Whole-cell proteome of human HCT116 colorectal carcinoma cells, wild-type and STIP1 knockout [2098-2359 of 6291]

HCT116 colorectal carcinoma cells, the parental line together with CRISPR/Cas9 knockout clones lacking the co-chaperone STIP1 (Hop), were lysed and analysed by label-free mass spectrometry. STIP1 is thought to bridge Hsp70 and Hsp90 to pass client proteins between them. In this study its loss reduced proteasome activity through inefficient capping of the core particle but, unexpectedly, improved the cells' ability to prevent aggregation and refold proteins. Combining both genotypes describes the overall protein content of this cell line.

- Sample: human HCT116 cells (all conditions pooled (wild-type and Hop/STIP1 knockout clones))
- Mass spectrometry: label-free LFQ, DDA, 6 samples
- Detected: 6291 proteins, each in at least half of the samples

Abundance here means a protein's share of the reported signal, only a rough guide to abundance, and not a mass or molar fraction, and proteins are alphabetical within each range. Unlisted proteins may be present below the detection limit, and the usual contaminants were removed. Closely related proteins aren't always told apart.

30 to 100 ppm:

| Gene | Protein id | Description |
| --- | --- | --- |
| ABCC1 | P33527 | Multidrug resistance-associated protein 1 |
| ABCF3 | Q9NUQ8 | ATP-binding cassette sub-family F member 3 |
| ABI1 | Q8IZP0 | Abl interactor 1 |
| ACADS | P16219 | Short-chain specific acyl-CoA dehydrogenase, mitochondrial |
| ADI1 | Q9BV57 | Acireductone dioxygenase |
| AFDN | A8MQ02 | Afadin |
| AHCYL1 | O43865 | S-adenosylhomocysteine hydrolase-like protein 1 |
| AKAP8L | Q9ULX6 | A-kinase anchor protein 8-like |
| ALDH6A1 | Q02252 | Methylmalonate-semialdehyde/malonate-semialdehyde dehydrogenase [acylating], mitochondrial |
| AP2A2 | O94973 | AP-2 complex subunit alpha-2 |
| AP3S1 | Q92572 | AP-3 complex subunit sigma-1 |
| ARFGAP2 | Q8N6H7 | ADP-ribosylation factor GTPase-activating protein 2 |
| ARHGAP12 | Q8IWW6 | Rho GTPase-activating protein 12 |
| ARHGAP17 | Q68EM7 | Rho GTPase-activating protein 17 |
| ARID2 | Q68CP9 | AT-rich interactive domain-containing protein 2 |
| ARL6IP5 | O75915 | PRA1 family protein 3 |
| ATP5MK | Q96IX5 | ATP synthase F(0) complex subunit k, mitochondrial |
| ATP6V1C1 | P21283 | V-type proton ATPase subunit C 1 |
| ATP6V1G1 | O75348 | V-type proton ATPase subunit G 1 |
| ATRX | P46100 | Transcriptional regulator ATRX |
| BAZ1A | Q9NRL2 | Bromodomain adjacent to zinc finger domain protein 1A |
| BCAT2 | O15382 | Branched-chain-amino-acid aminotransferase, mitochondrial |
| BCKDK | O14874 | Branched-chain alpha-ketoacid dehydrogenase kinase |
| BIRC6 | Q9NR09 | Dual E2 ubiquitin-conjugating enzyme/E3 ubiquitin-protein ligase BIRC6 |
| BLVRA | P53004 | Biliverdin reductase A |
| BPNT1 | O95861 | 3'(2'),5'-bisphosphate nucleotidase 1 |
| BPTF | Q12830 | Nucleosome-remodeling factor subunit BPTF |
| C11orf98 | E9PRG8 | Uncharacterized protein C11orf98 |
| C8orf82 | Q6P1X6 | UPF0598 protein C8orf82 |
| CD81 | P60033 | CD81 antigen |
| CDC27 | P30260 | Cell division cycle protein 27 homolog |
| CDC42BPB | Q9Y5S2 | Serine/threonine-protein kinase MRCK beta |
| CDK12 | Q9NYV4 | Cyclin-dependent kinase 12 |
| CDK5RAP3 | Q96JB5 | CDK5 regulatory subunit-associated protein 3 |
| CERS2 | Q96G23 | Ceramide synthase 2 |
| CHAMP1 | Q96JM3 | Chromosome alignment-maintaining phosphoprotein 1 |
| CHD1 | O14646 | Chromodomain-helicase-DNA-binding protein 1 |
| CIAO1 | O76071 | Probable cytosolic iron-sulfur protein assembly protein CIAO1 |
| CLASP1 | F8WA11 | CLIP-associating protein 1 |
| CLIP1 | P30622 | CAP-Gly domain-containing linker protein 1 |
| CLPB | Q9H078 | Mitochondrial disaggregase |
| CLTA | P09496 | Clathrin light chain A |
| CLTB | P09497 | Clathrin light chain B |
| CNOT2 | Q9NZN8 | CCR4-NOT transcription complex subunit 2 |
| COA7 | Q96BR5 | Cytochrome c oxidase assembly factor 7 |
| COPS6 | Q7L5N1 | COP9 signalosome complex subunit 6 |
| COPS7A | Q9UBW8 | COP9 signalosome complex subunit 7a |
| COX20 | Q5RI15 | Cytochrome c oxidase assembly protein COX20, mitochondrial |
| CPS1 | P31327 | Carbamoyl-phosphate synthase [ammonia], mitochondrial |
| CPSF7 | Q8N684 | Cleavage and polyadenylation specificity factor subunit 7 |
| CPT2 | P23786 | Carnitine O-palmitoyltransferase 2, mitochondrial |
| CRNKL1 | Q9BZJ0 | Crooked neck-like protein 1 |
| CSNK1A1/CSNK1A1L | P48729 | Casein kinase I isoform alpha |
| DCPS | Q96C86 | m7GpppX diphosphatase |
| DDAH2 | O95865 | Putative hydrolase DDAH2 |
| DDB2 | Q92466 | DNA damage-binding protein 2 |
| DDX10 | Q13206 | Probable ATP-dependent RNA helicase DDX10 |
| DDX50 | Q9BQ39 | ATP-dependent RNA helicase DDX50 |
| DENR | O43583 | Density-regulated protein |
| DHPS | P49366 | Deoxyhypusine synthase |
| DHX16 | O60231 | Pre-mRNA-splicing factor ATP-dependent RNA helicase DHX16 |
| DHX29 | Q7Z478 | ATP-dependent RNA helicase DHX29 |
| DHX38 | Q92620 | Pre-mRNA-splicing factor ATP-dependent RNA helicase PRP16 |
| DNAJB6 | O75190 | DnaJ homolog subfamily B member 6 |
| DNAJC11 | Q9NVH1 | DnaJ homolog subfamily C member 11 |
| DNAJC13 | O75165 | DnaJ homolog subfamily C member 13 |
| DNAJC3 | Q13217 | DnaJ homolog subfamily C member 3 |
| DOCK1 | Q14185 | Dedicator of cytokinesis protein 1 |
| DOCK7 | Q96N67 | Dedicator of cytokinesis protein 7 |
| DRAP1 | Q14919 | Dr1-associated corepressor |
| DYNLRB1 | Q9NP97 | Dynein light chain roadblock-type 1 |
| ECE1 | P42892 | Endothelin-converting enzyme 1 |
| EIF1AX/EIF1AY | P47813 | Eukaryotic translation initiation factor 1A, X-chromosomal |
| ENOPH1 | Q9UHY7 | Enolase-phosphatase E1 |
| EPS15 | P42566 | Epidermal growth factor receptor substrate 15 |
| ERI1 | Q8IV48 | 3'-5' exoribonuclease 1 |
| EXOSC3 | Q9NQT5 | Exosome complex component RRP40 |
| EXOSC6 | Q5RKV6 | Exosome complex component MTR3 |
| EXOSC7 | Q15024 | Exosome complex component RRP42 |
| FAHD1 | Q6P587 | Oxaloacetate tautomerase FAHD1, mitochondrial |
| FAHD2A | Q96GK7 | Oxaloacetate tautomerase FAHD2A, mitochondrial |
| FAM162A | Q96A26 | Protein FAM162A |
| FAM50A | Q14320 | Protein FAM50A |
| FANCI | Q9NVI1 | Fanconi anemia group I protein |
| FASTKD2 | Q9NYY8 | FAST kinase domain-containing protein 2, mitochondrial |
| FNDC3A | Q9Y2H6 | Fibronectin type-III domain-containing protein 3A |
| FOXK1 | P85037 | Forkhead box protein K1 |
| GCLC | P48506 | Glutamate--cysteine ligase catalytic subunit |
| GCLM | P48507 | Glutamate--cysteine ligase regulatory subunit |
| GLRX | P35754 | Glutaredoxin-1 |
| GNA11 | P29992 | Guanine nucleotide-binding protein subunit alpha-11 |
| GNA13 | Q14344 | Guanine nucleotide-binding protein subunit alpha-13 |
| GPS1 | Q13098 | COP9 signalosome complex subunit 1 |
| GTF3C4 | Q9UKN8 | General transcription factor 3C polypeptide 4 |
| HCCS | P53701 | Holocytochrome c-type synthase |
| HK2 | P52789 | Hexokinase-2 |
| HMGN2 | P05204 | Non-histone chromosomal protein HMG-17 |
| HOOK1 | Q9UJC3 | Protein Hook homolog 1 |
| HRAS | P01112 | GTPase HRas |
| HSPA14 | Q0VDF9 | Heat shock 70 kDa protein 14 |
| IGBP1 | P78318 | Immunoglobulin-binding protein 1 |
| IKBKG | Q9Y6K9 | NF-kappa-B essential modulator |
| KCMF1 | Q9P0J7 | E3 ubiquitin-protein ligase KCMF1 |
| KIAA2013 | Q8IYS2 | Uncharacterized protein KIAA2013 |
| KIF22 | Q14807 | Kinesin-like protein KIF22 |
| KIF2A | O00139 | Kinesin-like protein KIF2A |
| KLC2 | Q9H0B6 | Kinesin light chain 2 |
| KLC3 | Q6P597 | Kinesin light chain 3 |
| LAMB1 | P07942 | Laminin subunit beta-1 |
| LAMC1 | P11047 | Laminin subunit gamma-1 |
| LANCL1 | O43813 | Glutathione S-transferase LANCL1 |
| LEO1 | Q8WVC0 | RNA polymerase-associated protein LEO1 |
| LIMS1 | P48059 | LIM and senescent cell antigen-like-containing domain protein 1 |
| LRPAP1 | P30533 | Alpha-2-macroglobulin receptor-associated protein |
| LRWD1 | Q9UFC0 | Leucine-rich repeat and WD repeat-containing protein 1 |
| LSM14B | Q9BX40 | Protein LSM14 homolog B |
| MACROH2A2 | Q9P0M6 | Core histone macro-H2A.2 |
| MAD1L1 | Q9Y6D9 | Mitotic spindle assembly checkpoint protein MAD1 |
| MAGOHB/MAGOH | Q96A72 | Protein mago nashi homolog 2 |
| MAP2K3 | P46734 | Dual specificity mitogen-activated protein kinase kinase 3 |
| MAPK14 | Q16539 | Mitogen-activated protein kinase 14 |
| MARCKS | P29966 | Myristoylated alanine-rich C-kinase substrate |
| MAVS | Q7Z434 | Mitochondrial antiviral-signaling protein |
| MCAT | Q8IVS2 | Malonyl-CoA-acyl carrier protein transacylase, mitochondrial |
| MCFD2 | Q8NI22 | Multiple coagulation factor deficiency protein 2 |
| MED1 | Q15648 | Mediator of RNA polymerase II transcription subunit 1 |
| MET | P08581 | Hepatocyte growth factor receptor |
| MFAP1 | P55081 | Microfibrillar-associated protein 1 |
| MGME1 | Q9BQP7 | Mitochondrial genome maintenance exonuclease 1 |
| MMUT | P22033 | Methylmalonyl-CoA mutase, mitochondrial |
| MRPL11 | Q9Y3B7 | Large ribosomal subunit protein uL11m |
| MRPL44 | Q9H9J2 | Large ribosomal subunit protein mL44 |
| MRPS17 | Q9Y2R5 | Small ribosomal subunit protein uS17m |
| MRPS25 | P82663 | Small ribosomal subunit protein mS25 |
| MRTFB | Q9ULH7 | Myocardin-related transcription factor B |
| MT-ATP8 | P03928 | ATP synthase F(0) complex subunit 8 |
| MYCBP | Q99417 | c-Myc-binding protein |
| MYO18A | Q92614 | Unconventional myosin-XVIIIa |
| NAE1 | Q13564 | NEDD8-activating enzyme E1 regulatory subunit |
| NCAPG | Q9BPX3 | Condensin complex subunit 3 |
| NCEH1 | Q6PIU2 | Neutral cholesterol ester hydrolase 1 |
| NDUFA2 | O43678 | NADH dehydrogenase [ubiquinone] 1 alpha subcomplex subunit 2 |
| NDUFS4 | O43181 | NADH dehydrogenase [ubiquinone] iron-sulfur protein 4, mitochondrial |
| NELFE | P18615 | Negative elongation factor E |
| NFIC | P08651 | Nuclear factor 1 C-type |
| NFKB1 | P19838 | Nuclear factor NF-kappa-B p105 subunit |
| NFS1 | Q9Y697 | Cysteine desulfurase |
| NHERF2 | Q15599 | Na(+)/H(+) exchange regulatory cofactor NHE-RF2 |
| NOP10 | Q9NPE3 | H/ACA ribonucleoprotein complex subunit 3 |
| NSUN5 | Q96P11 | 28S rRNA (cytosine-C(5))-methyltransferase |
| NT5C | Q8TCD5 | 5'(3')-deoxyribonucleotidase, cytosolic type |
| NUP88 | Q99567 | Nuclear pore complex protein Nup88 |
| NXF1 | Q9UBU9 | Nuclear RNA export factor 1 |
| OAS3 | Q9Y6K5 | 2'-5'-oligoadenylate synthase 3 |
| OGFOD1 | Q8N543 | Prolyl 3-hydroxylase OGFOD1 |
| OS9 | Q13438 | Protein OS-9 |
| PACSIN3 | Q9UKS6 | Protein kinase C and casein kinase substrate in neurons protein 3 |
| PBDC1 | Q9BVG4 | Protein PBDC1 |
| PDCL3 | Q9H2J4 | Phosducin-like protein 3 |
| PEA15 | Q15121 | Astrocytic phosphoprotein PEA-15 |
| PIGS | Q96S52 | GPI-anchor transamidase component PIGS |
| PIN4 | Q9Y237 | Peptidyl-prolyl cis-trans isomerase NIMA-interacting 4 |
| PKP2 | Q99959 | Plakophilin-2 |
| PNPLA6 | Q8IY17 | Patatin-like phospholipase domain-containing protein 6 |
| POGLUT3 | Q7Z4H8 | Protein O-glucosyltransferase 3 |
| POLA2 | Q14181 | DNA polymerase alpha subunit B |
| PON2 | Q15165 | Serum paraoxonase/arylesterase 2 |
| PPAN | Q9NQ55 | Suppressor of SWI4 1 homolog |
| PPIL1 | Q9Y3C6 | Peptidyl-prolyl cis-trans isomerase-like 1 |
| PPP1R13L | Q8WUF5 | RelA-associated inhibitor |
| PPP2R1B | P30154 | Serine/threonine-protein phosphatase 2A 65 kDa regulatory subunit A beta isoform |
| PPP4R2 | Q9NY27 | Serine/threonine-protein phosphatase 4 regulatory subunit 2 |
| PRIM1 | P49642 | DNA primase small subunit |
| PRP4K | Q13523 | Serine/threonine-protein kinase PRP4 homolog |
| PRPS2 | P11908 | Ribose-phosphate pyrophosphokinase 2 |
| PSMB6 | P28072 | Proteasome subunit beta type-6 |
| PSMD9 | O00233 | 26S proteasome non-ATPase regulatory subunit 9 |
| PTGFRN | Q9P2B2 | Prostaglandin F2 receptor negative regulator |
| PTMS | P20962 | Parathymosin |
| PTRHD1 | Q6GMV3 | Putative peptidyl-tRNA hydrolase PTRHD1 |
| PUM1 | Q5T1Z4 | Pumilio homolog 1 |
| PVR | P15151 | Poliovirus receptor |
| PWP1 | Q13610 | Periodic tryptophan protein 1 homolog |
| QSOX2 | Q6ZRP7 | Sulfhydryl oxidase 2 |
| RAB6A | P20340 | Ras-related protein Rab-6A |
| RACGAP1 | Q9H0H5 | Rac GTPase-activating protein 1 |
| RANBP3 | B7Z7F3 | Ran-binding protein 3 |
| RANBP9 | Q96S59 | Ran-binding protein 9 |
| RB1 | P06400 | Retinoblastoma-associated protein |
| RBM12B | Q8IXT5 | RNA-binding protein 12B |
| RBM15 | Q96T37 | RNA-binding protein 15 |
| RBM22 | Q9NW64 | Pre-mRNA-splicing factor RBM22 |
| RBM34 | P42696 | RNA-binding protein 34 |
| RCL1 | Q9Y2P8 | RNA 3'-terminal phosphate cyclase-like protein |
| RECQL | P46063 | ATP-dependent DNA helicase Q1 |
| RIOX2 | Q8IUF8 | Ribosomal oxygenase 2 |
| RNF114 | Q9Y508 | E3 ubiquitin-protein ligase RNF114 |
| RNF126 | Q9BV68 | E3 ubiquitin-protein ligase RNF126 |
| RNMT | O43148 | mRNA cap guanine-N(7) methyltransferase |
| ROCK1 | Q13464 | Rho-associated protein kinase 1 |
| RPL37A | P61513 | Large ribosomal subunit protein eL43 |
| RPS23 | P62266 | Small ribosomal subunit protein uS12 |
| RPS27L | Q71UM5 | Ribosomal protein eS27-like |
| RSU1 | Q15404 | Ras suppressor protein 1 |
| SCAF8 | Q9UPN6 | SR-related and CTD-associated factor 8 |
| SCAMP1 | O15126 | Secretory carrier-associated membrane protein 1 |
| SEL1L | Q9UBV2 | Protein sel-1 homolog 1 |
| SENP3 | Q9H4L4 | Sentrin-specific protease 3 |
| SETD7 | Q8WTS6 | Histone-lysine N-methyltransferase SETD7 |
| SF3B6 | Q9Y3B4 | Splicing factor 3B subunit 6 |
| SH3PXD2B | A1X283 | SH3 and PX domain-containing protein 2B |
| SMAD4 | Q13485 | Mothers against decapentaplegic homolog 4 |
| SMAP | O00193 | Small acidic protein |
| SNRPF | P62306 | Small nuclear ribonucleoprotein F |
| SPINT2 | O43291 | Kunitz-type protease inhibitor 2 |
| STAG2 | Q8N3U4 | Cohesin subunit SA-2 |
| STRN | O43815 | Striatin |
| STRN3 | Q13033 | Striatin-3 |
| STT3A | P46977 | Dolichyl-diphosphooligosaccharide--protein glycosyltransferase subunit STT3A |
| STX12 | Q86Y82 | Syntaxin-12 |
| SUCLA2 | Q9P2R7 | Succinate--CoA ligase [ADP-forming] subunit beta, mitochondrial |
| SUPV3L1 | Q8IYB8 | ATP-dependent RNA helicase SUPV3L1, mitochondrial |
| SYAP1 | Q96A49 | Synapse-associated protein 1 |
| SYNE2 | Q8WXH0 | Nesprin-2 |
| TACSTD2 | P09758 | Tumor-associated calcium signal transducer 2 |
| TBC1D4 | O60343 | TBC1 domain family member 4 |
| THYN1 | Q9P016 | Thymocyte nuclear protein 1 |
| TIMM8A | O60220 | Mitochondrial import inner membrane translocase subunit Tim8 A |
| TIMM9 | Q9Y5J7 | Mitochondrial import inner membrane translocase subunit Tim9 |
| TMEM165 | Q9HC07 | Putative divalent cation/proton antiporter TMEM165 |
| TNPO2 | O14787 | Transportin-2 |
| TOMM7 | Q9P0U1 | Mitochondrial import receptor subunit TOM7 homolog |
| TONSL | Q96HA7 | Tonsoku-like protein |
| TRA2A | Q13595 | Transformer-2 protein homolog alpha |
| TRIM47 | Q96LD4 | E3 ubiquitin-protein ligase TRIM47 |
| TRIR | Q9BQ61 | Telomerase RNA component interacting RNase |
| TRRAP | Q9Y4A5 | Transformation/transcription domain-associated protein |
| TTI1 | O43156 | TELO2-interacting protein 1 homolog |
| TYMP | P19971 | Thymidine phosphorylase |
| UACA | Q9BZF9 | Uveal autoantigen with coiled-coil domains and ankyrin repeats |
| UBE2S | Q16763 | Ubiquitin-conjugating enzyme E2 S |
| UBE2T | Q9NPD8 | Ubiquitin-conjugating enzyme E2 T |
| UBE2V2 | Q15819 | Ubiquitin-conjugating enzyme E2 variant 2 |
| UBXN7 | O94888 | UBX domain-containing protein 7 |
| UCHL3 | P15374 | Ubiquitin carboxyl-terminal hydrolase isozyme L3 |
| UCK2 | Q9BZX2 | Uridine-cytidine kinase 2 |
| UTP25 | Q68CQ4 | U3 small nucleolar RNA-associated protein 25 homolog |
| VCPIP1 | Q96JH7 | Deubiquitinating protein VCPIP1 |
| VWA8 | A3KMH1 | von Willebrand factor A domain-containing protein 8 |
| WBP2 | Q969T9 | WW domain-binding protein 2 |
| WDR26 | Q9H7D7 | WD repeat-containing protein 26 |
| WDR33 | Q9C0J8 | pre-mRNA 3' end processing protein WDR33 |
| WDR82 | Q6UXN9 | WD repeat-containing protein 82 |
| WRNIP1 | Q96S55 | ATPase WRNIP1 |
| XPC | Q01831 | DNA repair protein complementing XP-C cells |
| XPO7 | Q9UIA9 | Exportin-7 |
| XRCC1 | P18887 | DNA repair protein XRCC1 |
| YIF1B | Q5BJH7 | Protein YIF1B |
| YTHDC1 | Q96MU7 | YTH domain-containing protein 1 |
| YY1 | P25490 | Transcriptional repressor protein YY1 |
| ZNRD2 | O60232 | Protein ZNRD2 |
| ZPR1 | O75312 | Zinc finger protein ZPR1 |